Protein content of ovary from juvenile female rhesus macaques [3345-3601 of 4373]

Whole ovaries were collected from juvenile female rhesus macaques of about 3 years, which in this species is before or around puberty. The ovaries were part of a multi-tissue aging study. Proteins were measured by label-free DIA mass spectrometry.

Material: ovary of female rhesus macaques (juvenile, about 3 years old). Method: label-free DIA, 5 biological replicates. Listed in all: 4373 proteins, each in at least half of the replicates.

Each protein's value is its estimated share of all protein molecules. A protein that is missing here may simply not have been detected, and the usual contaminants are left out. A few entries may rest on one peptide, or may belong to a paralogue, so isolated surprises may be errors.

| gene or accession | protein | amount (ppm) | detected in |
| --- | --- | --- | --- |
| EGK_06622 | E3 ubiquitin-protein ligase TRIM21 | 12 | 5/5 |
| ATP6AP2 | Renin receptor | 12 | 4/5 |
| ALPL | Alkaline phosphatase | 12 | 4/5 |
| G7MIC8 |  | 12 | 5/5 |
| LIMCH1 | LIM and calponin homology domains-containing protein 1 isoform c | 12 | 4/5 |
| IWS1 | Protein IWS1 homolog | 12 | 5/5 |
| BTD | Biotinidase | 12 | 5/5 |
| SYNM | Synemin | 12 | 5/5 |
| A0A1D5Q5I4 |  | 12 | 5/5 |
| AGL | Glycogen debranching enzyme | 12 | 5/5 |
| TMEM33 | Transmembrane protein 33 | 12 | 5/5 |
| EGK_01226 | U4/U6 small nuclear ribonucleoprotein Prp3 | 12 | 5/5 |
| ACACB | acetyl-CoA carboxylase | 12 | 4/5 |
| TRAPPC5 | Trafficking protein particle complex subunit 5 | 12 | 5/5 |
| KIAA1217 | Sickle tail protein homolog isoform 1 | 11 | 5/5 |
| EGK_21572 | Di-N-acetylchitobiase | 11 | 4/5 |
| EGK_12965 | AP-1 complex subunit gamma | 11 | 5/5 |
| EIF2B1 | Translation initiation factor eIF2B subunit alpha | 11 | 5/5 |
| A8CZ27 | Coagulation factor IX | 11 | 5/5 |
| CASP3 | Caspase-3 | 11 | 5/5 |
| PTGS1 | Prostaglandin G/H synthase 1 | 11 | 5/5 |
| ARID1A | AT-rich interaction domain 1A | 11 | 5/5 |
| HTRA1 | Serine protease HTRA1 | 11 | 5/5 |
| HGFAC | Hepatocyte growth factor activator serine protease | 11 | 4/5 |
| TAF6 | Transcription initiation factor TFIID subunit 6 | 11 | 4/5 |
| F7AGC5 |  | 11 | 4/5 |
| G7MJ16 |  | 11 | 4/5 |
| A0A1D5QW16 |  | 11 | 3/5 |
| ARFGAP3 | ADP-ribosylation factor GTPase-activating protein 3 | 11 | 5/5 |
| MAP4K4 | non-specific serine/threonine protein kinase | 11 | 4/5 |
| CNTN1 | Contactin-1 | 11 | 5/5 |
| GTF3C3 | General transcription factor 3C polypeptide 3 isoform 1 | 11 | 5/5 |
| A0A1D5RJA3 |  | 11 | 4/5 |
| PDS5A | PDS5 cohesin associated factor A | 11 | 5/5 |
| F7HJY6 |  | 11 | 5/5 |
| XPNPEP2 | Xaa-Pro aminopeptidase 2 | 11 | 4/5 |
| NRP1 | Neuropilin | 11 | 5/5 |
| RBM26 | RNA-binding protein 26 | 11 | 5/5 |
| ISCU | Iron-sulfur cluster assembly enzyme ISCU | 11 | 5/5 |
| EGK_00589 | Ras-related GTP-binding protein | 11 | 5/5 |
| LGALS8 | Galectin | 11 | 5/5 |
| A0A1D5QPP4 |  | 11 | 5/5 |
| A0A1D5QXU4 |  | 11 | 5/5 |
| ARB2A | ARB2 cotranscriptional regulator A | 11 | 4/5 |
| A0A1D5QHE9 |  | 11 | 3/5 |
| EGK_03208 | Ethanolamine kinase | 11 | 5/5 |
| MRPS27 | Small ribosomal subunit protein mS27 | 11 | 5/5 |
| GPR89A | G protein-coupled receptor 89A | 11 | 4/5 |
| EGK_17680 | Secretory carrier-associated membrane protein | 11 | 5/5 |
| CUX2 | Homeobox protein cut-like | 11 | 5/5 |
| STX2 | Syntaxin-2 | 11 | 5/5 |
| H9EV60 |  | 11 | 5/5 |
| A0A1D5R0L4 |  | 11 | 4/5 |
| KYAT3 | Kynurenine--oxoglutarate transaminase 3 | 11 | 5/5 |
| TBC1D17 | TBC1 domain family member 17 | 11 | 5/5 |
| F6Z9D7 |  | 11 | 5/5 |
| RASA1 | Ras GTPase-activating protein 1 | 11 | 4/5 |
| PEA15 | Astrocytic phosphoprotein PEA-15 | 11 | 5/5 |
| A0A1D5QDY6 |  | 11 | 5/5 |
| CLASP2 | CLIP-associating protein 1 | 11 | 5/5 |
| LOC100427967 | Galectin | 11 | 5/5 |
| NEMF | Ribosome quality control complex subunit NEMF | 11 | 4/5 |
| LOC717595 | Metaxin-1 | 11 | 5/5 |
| PPP1R8 | Nuclear inhibitor of protein phosphatase 1 | 11 | 5/5 |
| ABHD11 | sn-1-specific diacylglycerol lipase ABHD11 | 11 | 5/5 |
| EGK_19960 | Pyridine nucleotide-disulfide oxidoreductase domain-containing protein 2 | 11 | 4/5 |
| EGK_05566 | Metalloendopeptidase | 11 | 5/5 |
| TBC1D24 | N-acetylglucosamine-6-phosphate deacetylase | 11 | 5/5 |
| GMPR | GMP reductase | 11 | 4/5 |
| PDK2 | Protein-serine/threonine kinase | 11 | 4/5 |
| HM13 | Histocompatibility minor 13 | 11 | 5/5 |
| A0A1D5Q547 |  | 11 | 5/5 |
| UBE3A | Ubiquitin-protein ligase E3A | 11 | 5/5 |
| WLS | Wnt ligand secretion mediator | 11 | 5/5 |
| NHLRC3 | NHL repeat-containing protein 3 | 11 | 5/5 |
| CORO2B | Coronin | 11 | 5/5 |
| ZBED1 | Polyprenol dehydrogenase | 11 | 4/5 |
| SH3GL2 | SH3 domain containing GRB2 like 2, endophilin A1 | 11 | 4/5 |
| JUP | Junction plakoglobin | 11 | 5/5 |
| CDK5RAP3 | CDK5 regulatory subunit-associated protein 3 | 11 | 5/5 |
| F6Z935 |  | 11 | 5/5 |
| SMARCC1 | SWI/SNF related, matrix associated, actin dependent regulator of chromatin subfamily c member 1 | 11 | 4/5 |
| SCYL1 | N-terminal kinase-like protein | 11 | 5/5 |
| F7CVA5 |  | 11 | 4/5 |
| F7CDY6 |  | 11 | 4/5 |
| MPC1 | Mitochondrial pyruvate carrier | 11 | 3/5 |
| GPLD1 | Phosphatidylinositol-glycan-specific phospholipase D | 11 | 5/5 |
| CORO7 | Coronin | 11 | 3/5 |
| PRPH | Vimentin | 11 | 5/5 |
| EGK_09066 | N-sulfoglucosamine sulfohydrolase | 11 | 5/5 |
| ASPSCR1 | Tether containing UBX domain for GLUT4 | 11 | 5/5 |
| NUDT9 | ADP-ribose pyrophosphatase, mitochondrial | 11 | 5/5 |
| KIRREL1 | Kin of IRRE-like protein 1 | 11 | 5/5 |
| TNS2 | Tensin-2 | 11 | 5/5 |
| A0A1D5R039 |  | 11 | 5/5 |
| RIC8A | Synembryn | 11 | 5/5 |
| SCAMP3 | Secretory carrier-associated membrane protein | 11 | 3/5 |
| ERO1A | ERO1-like protein alpha | 11 | 5/5 |
| LRRC57 | Leucine-rich repeat-containing protein 57 | 11 | 4/5 |
| SNX17 | Sorting nexin-17 | 11 | 5/5 |
| DFFA | DNA fragmentation factor subunit alpha | 11 | 5/5 |
| PSMB8 | Proteasome subunit beta | 11 | 5/5 |
| ATP6V1D | V-type proton ATPase subunit D | 11 | 5/5 |
| PPP1R13B | Protein phosphatase 1 regulatory subunit 13B | 11 | 4/5 |
| EGK_06975 | Vacuolar protein sorting-associated protein 11 homolog | 11 | 4/5 |
| DDX47 | RNA helicase | 11 | 5/5 |
| PNISR | PNN interacting serine and arginine rich protein | 11 | 5/5 |
| SYMPK | Symplekin | 11 | 5/5 |
| NUB1 | NEDD8 ultimate buster 1 | 11 | 5/5 |
| EXOC7 | Exocyst complex component 7 | 11 | 5/5 |
| EGK_16258 | Aspartylglucosaminidase | 11 | 4/5 |
| Srpx2 | Sushi repeat-containing protein SRPX2 | 11 | 3/5 |
| RILPL1 | RILP-like protein 1 | 11 | 5/5 |
| COPS3 | COP9 signalosome complex subunit 3 | 11 | 4/5 |
| AQP11 | Aquaporin | 11 | 4/5 |
| RMDN1 | Regulator of microtubule dynamics protein 1 | 11 | 5/5 |
| CD163 | Scavenger receptor cysteine-rich type 1 protein M130 | 11 | 4/5 |
| WDR12 | Ribosome biogenesis protein WDR12 | 11 | 5/5 |
| GNB4 | G protein subunit beta 4 | 10 | 3/5 |
| GALT | Galactose-1-phosphate uridylyltransferase | 10 | 5/5 |
| MAP2K2 | Dual specificity mitogen-activated protein kinase kinase 2 | 10 | 3/5 |
| WDR37 | WD repeat-containing protein 37 | 10 | 4/5 |
| A0A1D5QKE3 |  | 10 | 5/5 |
| EIF4ENIF1 | Eukaryotic translation initiation factor 4E nuclear import factor 1 | 10 | 5/5 |
| LNPEP | Leucyl-cystinyl aminopeptidase | 10 | 3/5 |
| SLC44A1 | Choline transporter-like protein | 10 | 5/5 |
| GHITM | Growth hormone-inducible transmembrane protein | 10 | 5/5 |
| EGK_20889 | Malignant T cell-amplified sequence 1 | 10 | 5/5 |
| SLTM | SAFB-like transcription modulator | 10 | 5/5 |
| UBR4 | Ubiquitin protein ligase E3 component n-recognin 4 | 10 | 5/5 |
| EGK_21164 | Ig-like domain-containing protein | 10 | 5/5 |
| PROC | Vitamin K-dependent protein C | 10 | 5/5 |
| MLF2 | Myeloid leukemia factor 2 | 10 | 5/5 |
| A0A1D5R5J6 |  | 10 | 5/5 |
| MMS19 | MMS19 nucleotide excision repair protein | 10 | 5/5 |
| EFL1 | Elongation factor like GTPase 1 | 10 | 5/5 |
| VGLL4 | Vestigial like family member 4 | 10 | 5/5 |
| A0A1D5R1Q6 |  | 10 | 5/5 |
| WAC | WW domain-containing adapter protein with coiled-coil | 10 | 4/5 |
| F7CDQ0 |  | 10 | 5/5 |
| A0A1D5Q602 |  | 10 | 5/5 |
| SNAPIN | SNARE-associated protein Snapin | 10 | 4/5 |
| CPSF2 | Cleavage and polyadenylation specificity factor subunit 2 | 10 | 5/5 |
| EGK_20242 | Hydroxyacyl-CoA dehydrogenase trifunctional multienzyme complex subunit beta | 10 | 3/5 |
| GGCT | Gamma-glutamylcyclotransferase | 10 | 4/5 |
| F7HS46 |  | 10 | 5/5 |
| MPP1 | 55 kDa erythrocyte membrane protein | 10 | 5/5 |
| ENPP1 | Ectonucleotide pyrophosphatase/phosphodiesterase family member 1 | 10 | 5/5 |
| RRP9 | U3 small nucleolar RNA-interacting protein 2 | 10 | 5/5 |
| F7EZU2 |  | 10 | 4/5 |
| MYO18A | Unconventional myosin-XVIIIa | 10 | 4/5 |
| F6T6V4 |  | 10 | 4/5 |
| EGK_12841 | Casein kinase II subunit alpha | 10 | 5/5 |
| AKT1 | RAC-alpha serine/threonine-protein kinase | 10 | 5/5 |
| AMPD3 | AMP deaminase | 10 | 4/5 |
| ABHD6 | Monoacylglycerol lipase ABHD6 | 10 | 4/5 |
| MCEE | Methylmalonyl-CoA epimerase, mitochondrial | 10 | 4/5 |
| GMDS | GDP-mannose 4,6 dehydratase | 10 | 5/5 |
| MYO6 | Unconventional myosin-VI | 10 | 5/5 |
| ARF6 | ADP-ribosylation factor 6 | 10 | 4/5 |
| PARP4 | Poly [ADP-ribose] polymerase | 10 | 5/5 |
| TMOD2 | Tropomodulin 2 | 10 | 5/5 |
| MECR | Enoyl-[acyl-carrier-protein] reductase, mitochondrial | 10 | 3/5 |
| ITGB5 | Integrin beta | 10 | 5/5 |
| ATG3 | Ubiquitin-like-conjugating enzyme ATG3 | 10 | 5/5 |
| ABAT | 4-aminobutyrate aminotransferase | 10 | 3/5 |
| OBSL1 | Obscurin-like protein 1 | 10 | 5/5 |
| IDE | Insulin-degrading enzyme | 10 | 4/5 |
| CEND1 | Cell cycle exit and neuronal differentiation protein 1 | 10 | 3/5 |
| POLDIP2 | Polymerase delta-interacting protein 2 | 10 | 5/5 |
| DNAJB2 | DnaJ heat shock protein family (Hsp40) member B2 | 10 | 4/5 |
| A0A1D5QA16 |  | 10 | 5/5 |
| F7DB05 |  | 10 | 5/5 |
| FRG1 | Protein FRG1 | 10 | 3/5 |
| AP3S1 | AP-3 complex subunit sigma-1 | 10 | 5/5 |
| RAB22A | RAB22A, member RAS onco family | 10 | 5/5 |
| RABIF | Guanine nucleotide exchange factor MSS4 | 10 | 5/5 |
| MYCBP | MYC binding protein | 10 | 4/5 |
| CWC27 | Spliceosome-associated protein CWC27 homolog | 10 | 4/5 |
| SMYD3 | Histone-lysine N-methyltransferase SMYD3 | 10 | 3/5 |
| VPS13C | Vacuolar protein sorting 13 homolog C | 10 | 5/5 |
| F6SCE9 |  | 10 | 4/5 |
| PIK3R1 | Phosphatidylinositol 3-kinase regulatory subunit alpha | 10 | 4/5 |
| DHRS11 | Dehydrogenase/reductase SDR family member 11 | 10 | 5/5 |
| F6SWQ5 |  | 10 | 3/5 |
| NCK1 | Cytoplasmic protein | 10 | 4/5 |
| APOC1B | Apolipoprotein C-I, basic form | 10 | 5/5 |
| F7A420 |  | 10 | 4/5 |
| APIP | Methylthioribulose-1-phosphate dehydratase | 10 | 4/5 |
| RETSAT | All-trans-retinol 13,14-reductase | 10 | 5/5 |
| FNBP1 | Formin binding protein 1 | 9.9 | 5/5 |
| PDCL | Phosducin-like protein | 9.9 | 5/5 |
| LBP | Lipopolysaccharide-binding protein | 9.9 | 3/5 |
| GLA | Alpha-galactosidase | 9.9 | 3/5 |
| NUP153 | Nuclear pore complex protein Nup153 | 9.9 | 4/5 |
| A0N065 | Coagulation factor X | 9.8 | 3/5 |
| ATXN3 | ubiquitinyl hydrolase 1 | 9.8 | 5/5 |
| LIX1L | Limb and CNS expressed 1 like | 9.8 | 5/5 |
| EGK_15403 | Golgi-associated PDZ and coiled-coil motif-containing protein | 9.8 | 5/5 |
| PLCG1 | 1-phosphatidylinositol 4,5-bisphosphate phosphodiesterase gamma | 9.8 | 5/5 |
| A0A1D5R1Z8 |  | 9.8 | 5/5 |
| WNK2 | non-specific serine/threonine protein kinase | 9.8 | 5/5 |
| ZMPSTE24 | CAAX prenyl protease | 9.8 | 5/5 |
| BET1 | BET1 homolog | 9.8 | 4/5 |
| REEP6 | Receptor expression-enhancing protein | 9.8 | 5/5 |
| ZNF638 | Zinc finger protein 638 | 9.8 | 5/5 |
| RDH10 | Retinol dehydrogenase 10 | 9.8 | 5/5 |
| GOLPH3L | Golgi phosphoprotein 3-like | 9.8 | 3/5 |
| COMMD6 | COMM domain-containing protein 6 | 9.8 | 4/5 |
| F6XLX1 |  | 9.8 | 5/5 |
| F7B5X0 |  | 9.7 | 3/5 |
| UXT | Protein UXT | 9.7 | 5/5 |
| RPTOR | Regulatory-associated protein of mTOR | 9.7 | 5/5 |
| NEU1 | Sialidase-1 | 9.7 | 5/5 |
| EGK_11346 | Golgin B1 | 9.7 | 5/5 |
| PPWD1 | Peptidylprolyl isomerase domain and WD repeat-containing protein 1 | 9.7 | 4/5 |
| CACNB3 | Voltage-dependent L-type calcium channel subunit beta-3 | 9.7 | 4/5 |
| ZC3H4 | Zinc finger CCCH domain-containing protein 4 | 9.7 | 4/5 |
| NUDT15 | Nucleotide triphosphate diphosphatase NUDT15 | 9.7 | 4/5 |
| F6ZE75 |  | 9.6 | 4/5 |
| EGK_13952 | Frizzled-1 | 9.6 | 4/5 |
| PROS1 | Vitamin K-dependent protein S | 9.6 | 3/5 |
| COG5 | Conserved oligomeric Golgi complex subunit 5 | 9.6 | 3/5 |
| TPD52 | Tumor protein D52 | 9.6 | 4/5 |
| LOC712324 | COMM domain containing 4 | 9.6 | 5/5 |
| F7BTC4 |  | 9.6 | 4/5 |
| PHEX | Phosphate regulating endopeptidase X-linked | 9.6 | 4/5 |
| A0A1D5QW18 |  | 9.6 | 3/5 |
| MARCHF5 | E3 ubiquitin-protein ligase MARCHF5 | 9.5 | 4/5 |
| IK | IK cytokine | 9.5 | 4/5 |
| NUMB | Protein numb homolog | 9.5 | 4/5 |
| USP8 | Ubiquitin carboxyl-terminal hydrolase 8 | 9.5 | 5/5 |
| TTC9C | Tetratricopeptide repeat protein 9C | 9.5 | 3/5 |
| EGK_03782 | Sulfite oxidase, mitochondrial | 9.5 | 5/5 |
| NRBP1 | Nuclear receptor-binding protein | 9.5 | 3/5 |
| BAX | Apoptosis regulator BAX | 9.5 | 4/5 |
| F6V5K8 |  | 9.5 | 5/5 |
| ELAC2 | Zinc phosphodiesterase ELAC protein 2 | 9.5 | 4/5 |
| F7BM73 |  | 9.5 | 3/5 |
| NGLY1 | Peptide-N(4)-(N-acetyl-beta-glucosaminyl)asparagine amidase | 9.5 | 5/5 |
| EGK_04259 | Cytochrome c oxidase subunit | 9.5 | 4/5 |
| EXOSC2 | Exosome component 2 | 9.5 | 4/5 |
| GLB1 | Beta-galactosidase | 9.4 | 5/5 |
| TRIP12 | E3 ubiquitin-protein ligase | 9.4 | 5/5 |
| ZFP36L1 | mRNA decay activator protein ZFP36 | 9.4 | 3/5 |
| PLEKHA5 | Pleckstrin homology domain containing A5 | 9.4 | 5/5 |
| MMP14 | Matrix metalloproteinase-14 | 9.4 | 5/5 |
| UBE2Q2 | F-box only protein 22 isoform a | 9.4 | 5/5 |
| EGK_19091 | Carbonic anhydrase | 9.4 | 4/5 |
| TBC1D9B | TBC1 domain family member 9B | 9.4 | 5/5 |
| SNAP29 | Synaptosomal-associated protein 29 | 9.4 | 5/5 |
| MX1 | Interferon-induced GTP-binding protein Mx1 | 9.4 | 4/5 |
| VKORC1L1 | vitamin-K-epoxide reductase (warfarin-sensitive) | 9.4 | 5/5 |
| A0A1D5RK09 |  | 9.4 | 4/5 |
| SEC24B | SEC24 homolog B, COPII coat complex component | 9.4 | 5/5 |
| PDZD11 | PDZ domain-containing protein 11 | 9.3 | 4/5 |
| A0A1D5QGZ3 |  | 9.3 | 4/5 |